Title: Baicalein versus untreated human MRC-5 lung fibroblasts under TGF-β1 stimulation

Human MRC-5 lung fibroblasts were stimulated with TGF-β1, which promotes collagen production as in pulmonary fibrosis. Cells were then either treated with baicalein, a flavonoid from Scutellaria baicalensis, or left untreated, and the two groups were compared by SILAC proteomics. The study reports that baicalein lowers type I collagen and connective tissue growth factor (CTGF) in these cells, possibly by reducing Smad2 phosphorylation.

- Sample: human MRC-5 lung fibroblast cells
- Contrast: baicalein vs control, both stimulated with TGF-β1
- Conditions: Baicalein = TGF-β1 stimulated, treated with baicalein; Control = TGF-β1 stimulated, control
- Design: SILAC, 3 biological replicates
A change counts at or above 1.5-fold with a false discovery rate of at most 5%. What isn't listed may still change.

Of 1230 proteins tested, 49 were higher and 116 lower in “Baicalein” than in “Control”.

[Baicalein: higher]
symbol	description	fold_change	same_direction_in
PLP2	Proteolipid protein 2	6.6x	3/3
HEBP1	Heme-binding protein 1	5x	2/2
SCO1	Protein SCO1 homolog, mitochondrial	3.5x	3/3
TPM2	Tropomyosin beta chain	3.2x	3/3
TIMP1	Metalloproteinase inhibitor 1	2.9x	3/3
TPM1	Tropomyosin 1	2.6x	3/3
FBLN5	Fibulin-5	2.6x	3/3
TAGLN	Transgelin	2.4x	3/3
IGFBP7	Insulin-like growth factor-binding protein 7	2.4x	3/3
ALDH1L2	Mitochondrial 10-formyltetrahydrofolate dehydrogenase	2.3x	2/2
THBS1	Thrombospondin-1	2.2x	3/3
NNMT	Nicotinamide N-methyltransferase	2.2x	3/3
JUP	Junction plakoglobin	2.1x	2/2
SCP2	Sterol carrier protein 2	2x	2/2
GPX8	Probable glutathione peroxidase 8	2x	2/2
TGFB1I1	Transforming growth factor beta-1-induced transcript 1 protein	2x	3/3
PSPH	Phosphoserine phosphatase	2x	2/2
NES	Nestin	2x	3/3
ZYX	Zyxin	1.9x	3/3
EIF1/EIF1B	Eukaryotic translation initiation factor 1	1.9x	3/3
PDLIM5	PDZ and LIM domain protein 5	1.8x	3/3
CNN1	Calponin-1	1.8x	3/3
RBM3	RNA-binding protein 3	1.8x	3/3
SQSTM1	Sequestosome-1	1.8x	3/3
PRPS1/PRPS1L1	Ribose-phosphate pyrophosphokinase 1	1.8x	3/3
CALD1	Caldesmon	1.7x	3/3
LIMA1	LIM domain and actin-binding protein 1	1.7x	3/3
EIF4A2	Eukaryotic initiation factor 4A-II	1.7x	3/3
NACA	Nascent polypeptide-associated complex subunit alpha	1.6x	3/3
LMO7	LIM domain only protein 7	1.6x	3/3
LRRC17	Leucine-rich repeat-containing protein 17	1.6x	2/2
OPTN	Optineurin	1.6x	3/3
EDIL3	EGF-like repeat and discoidin I-like domain-containing protein 3	1.6x	3/3
HSPB1	Heat shock protein beta-1	1.6x	3/3
UBQLN1	Ubiquilin-1	1.6x	2/2
MAT2A	S-adenosylmethionine synthase isoform type-2	1.6x	3/3
UBE2L3/UBE2L5	Ubiquitin-conjugating enzyme E2 L3	1.6x	3/3
LETM1	Mitochondrial proton/calcium exchanger protein	1.6x	2/2
BCAT1	Branched-chain-amino-acid aminotransferase, cytosolic	1.6x	3/3
PDXK	Pyridoxal kinase	1.6x	2/2
TIAL1	Nucleolysin TIAR	1.6x	2/2
TOMM22	Mitochondrial import receptor subunit TOM22 homolog	1.6x	2/2
UBAP2L	Ubiquitin-associated protein 2-like	1.6x	3/3
ASNS	Asparagine synthetase [glutamine-hydrolyzing]	1.5x	3/3
PRDX6	Peroxiredoxin-6	1.5x	3/3
PYCR1	Pyrroline-5-carboxylate reductase 1, mitochondrial	1.5x	2/2
SEC13	Protein SEC13 homolog	1.5x	3/3
REXO2	Oligoribonuclease, mitochondrial	1.5x	2/2
PPP1CA	Serine/threonine-protein phosphatase PP1-alpha catalytic subunit	1.5x	3/3

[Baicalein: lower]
gene_name	description	fold_change	same_direction_in
SLC2A3/SLC2A14	Solute carrier family 2, facilitated glucose transporter member 3	9.4x	2/2
NDRG1	Protein NDRG1	5.7x	3/3
SLC2A1	Solute carrier family 2, facilitated glucose transporter member 1	4.7x	3/3
TFPI2	Tissue factor pathway inhibitor 2	3.8x	3/3
PLOD2	Procollagen-lysine,2-oxoglutarate 5-dioxygenase 2	3.4x	3/3
ERO1A	ERO1-like protein alpha	3.2x	3/3
HSD17B2	17-beta-hydroxysteroid dehydrogenase type 2	2.8x	3/3
COL18A1	Collagen alpha-1(XVIII) chain	2.8x	3/3
EMILIN1	EMILIN-1	2.5x	3/3
SUN1	SUN domain-containing protein 1	2.5x	2/2
NUMA1	Nuclear mitotic apparatus protein 1	2.4x	3/3
THSD4	Thrombospondin type-1 domain-containing protein 4	2.4x	3/3
TMEM109	Voltage-gated monoatomic cation channel TMEM109	2.3x	2/2
COL1A1	Collagen alpha-1(I) chain	2.2x	3/3
RAP2B/RAP2C/RAP2A	Ras-related protein Rap-2b	2.2x	2/2
SLC16A3	Monocarboxylate transporter 4	2.2x	3/3
ANPEP	Aminopeptidase N	2.2x	3/3
H1-0	Histone H1.0	2.1x	2/2
MACROH2A1	Core histone macro-H2A.1	2.1x	3/3
HSPG2	Basement membrane-specific heparan sulfate proteoglycan core protein	2.1x	3/3
COL5A1	Collagen alpha-1(V) chain	2.1x	3/3
COL6A1	Collagen alpha-1(VI) chain	2.1x	3/3
FBN2	Fibrillin-2	2.1x	3/3
COL6A3	Collagen alpha-3(VI) chain	2x	3/3
RAB8B	Ras-related protein Rab-8B	2x	3/3
COL6A2	Collagen alpha-2(VI) chain	2x	3/3
LTBP1	Latent-transforming growth factor beta-binding protein 1	2x	3/3
FBN1	Fibrillin-1	2x	3/3
GDF15	Growth/differentiation factor 15	2x	2/2
EPHX1	Epoxide hydrolase 1	1.9x	2/2
RAP1A	Ras-related protein Rap-1A	1.9x	3/3
HSPA5	Endoplasmic reticulum chaperone BiP	1.9x	3/3
COL4A1	Collagen alpha-1(IV) chain	1.9x	3/3
LTBP4	Latent-transforming growth factor beta-binding protein 4	1.9x	3/3
COL12A1	Collagen alpha-1(XII) chain	1.9x	3/3
P4HA2	Prolyl 4-hydroxylase subunit alpha-2	1.9x	3/3
ABCC1	Multidrug resistance-associated protein 1	1.9x	3/3
ACSL4	Long-chain-fatty-acid--CoA ligase 4	1.9x	3/3
LPAR1	Lysophosphatidic acid receptor 1	1.9x	2/2
CCN2	CCN family member 2	1.9x	3/3
TOR1AIP1	Torsin-1A-interacting protein 1	1.9x	3/3
HP1BP3	Heterochromatin protein 1-binding protein 3	1.9x	3/3
ITGA5	Integrin alpha-5	1.9x	3/3
ENO2	Gamma-enolase	1.8x	3/3
SELENOF	Selenoprotein F	1.8x	2/2
RAB13	Ras-related protein Rab-13	1.8x	3/3
DPP4	Dipeptidyl peptidase 4	1.8x	3/3
EHD2	EH domain-containing protein 2	1.8x	3/3
DPM1	Dolichol-phosphate mannosyltransferase subunit 1	1.8x	2/2
CD59	CD59 glycoprotein	1.8x	3/3
LDHA	L-lactate dehydrogenase A chain	1.8x	3/3
CD81	CD81 antigen	1.8x	3/3
MGST1	Microsomal glutathione S-transferase 1	1.8x	2/2
MYO1B	Unconventional myosin-Ib	1.8x	3/3
CTHRC1	Collagen triple helix repeat-containing protein 1	1.8x	3/3
REEP5	Receptor expression-enhancing protein 5	1.7x	3/3
GNA13	Guanine nucleotide-binding protein subunit alpha-13	1.7x	2/2
CD9	CD9 antigen	1.7x	3/3
PCYOX1	Prenylcysteine oxidase 1	1.7x	3/3
PGK1	Phosphoglycerate kinase 1	1.7x	3/3
PGRMC2	Membrane-associated progesterone receptor component 2	1.7x	3/3
H1-2/H1-4/H1-3	Histone H1.2	1.7x	3/3
STOM	Stomatin	1.7x	3/3
SOD2	Superoxide dismutase [Mn], mitochondrial	1.7x	3/3
SURF4	Surfeit locus protein 4	1.7x	3/3
COL15A1	Collagen alpha-1(XV) chain	1.7x	3/3
CCDC47	PAT complex subunit CCDC47	1.7x	3/3
NAMPT	Nicotinamide phosphoribosyltransferase	1.7x	2/2
VKORC1L1	vitamin-K-epoxide reductase (warfarin-sensitive)	1.7x	3/3
MANF	Mesencephalic astrocyte-derived neurotrophic factor	1.7x	3/3
CAVIN1	Caveolae-associated protein 1	1.7x	3/3
TPBG	Trophoblast glycoprotein	1.6x	3/3
TOP1	DNA topoisomerase 1	1.6x	2/2
RAB21	Ras-related protein Rab-21	1.6x	3/3
ARL6IP5	PRA1 family protein 3	1.6x	3/3
CHD4	Chromodomain-helicase-DNA-binding protein 4	1.6x	3/3
SEC62	Translocation protein SEC62	1.6x	3/3
HSD17B12	Very-long-chain 3-oxoacyl-CoA reductase	1.6x	3/3
DNAJC3	DnaJ homolog subfamily C member 3	1.6x	3/3
H2AC14/H2AC12/H2AJ/…	Histone H2A type 1-J	1.6x	3/3
SFXN1	Sideroflexin-1	1.6x	2/2
SRPRB	Signal recognition particle receptor subunit beta	1.6x	3/3
CADM1	Cell adhesion molecule 1	1.6x	3/3
RALA/RALB	Ras-related protein Ral-A	1.6x	3/3
MYO1C	Unconventional myosin-Ic	1.6x	3/3
UFL1	E3 UFM1-protein ligase 1	1.6x	2/2
BCAP31	B-cell receptor-associated protein 31	1.6x	3/3
ARL8A/ARL8B	ADP-ribosylation factor-like protein 8A	1.6x	3/3
TBL2	Transducin beta-like protein 2	1.6x	3/3
CD44	CD44 antigen	1.6x	3/3
ATP2A2	Sarcoplasmic/endoplasmic reticulum calcium ATPase 2	1.6x	3/3
SEC61G	Protein transport protein Sec61 subunit gamma	1.6x	2/2
PRKDC	DNA-dependent protein kinase catalytic subunit	1.6x	3/3
SACM1L	Phosphatidylinositol-3-phosphatase SAC1	1.6x	3/3
TFRC	Transferrin receptor protein 1	1.6x	3/3
EMD	Emerin	1.6x	3/3
TMEM43	Transmembrane protein 43	1.5x	3/3
STT3A	Dolichyl-diphosphooligosaccharide--protein glycosyltransferase subunit STT3A	1.5x	3/3
RAP1B/RAP1BL	Ras-related protein Rap-1b	1.5x	3/3
CD276	CD276 antigen	1.5x	2/2
NID2	Nidogen-2	1.5x	3/3
WNT5A/WNT5B	Protein Wnt-5a	1.5x	3/3
VAPA	Vesicle-associated membrane protein-associated protein A	1.5x	3/3
FAM3C	Protein FAM3C	1.5x	2/2
DHRS7	Dehydrogenase/reductase SDR family member 7	1.5x	3/3
SPCS3	Signal peptidase complex subunit 3	1.5x	3/3
TNS1	Tensin-1	1.5x	3/3
HNRNPUL2	Heterogeneous nuclear ribonucleoprotein U-like protein 2	1.5x	3/3
CRYAB	Alpha-crystallin B chain	1.5x	2/2
SEL1L	Protein sel-1 homolog 1	1.5x	3/3
CAVIN3	Caveolae-associated protein 3	1.5x	3/3
TPP1	Tripeptidyl-peptidase 1	1.5x	3/3
KTN1	Kinectin	1.5x	3/3
EIF4A3	Eukaryotic initiation factor 4A-III	1.5x	3/3
TMX3	Protein disulfide-isomerase TMX3	1.5x	2/2
COLGALT1	Procollagen galactosyltransferase 1	1.5x	3/3

Many matrix proteins are lower with baicalein, including collagens I, V, VI and XVIII, fibrillins 1 and 2, LTBP1 and the collagen-modifying enzyme PLOD2. This fits an anti-fibrotic effect. Glucose transporters SLC2A1 and SLC2A3, NDRG1 and ERO1A, which are often induced by hypoxia signalling, also fall, whereas contractile smooth-muscle-type proteins such as transgelin, calponin-1, tropomyosins and caldesmon rise.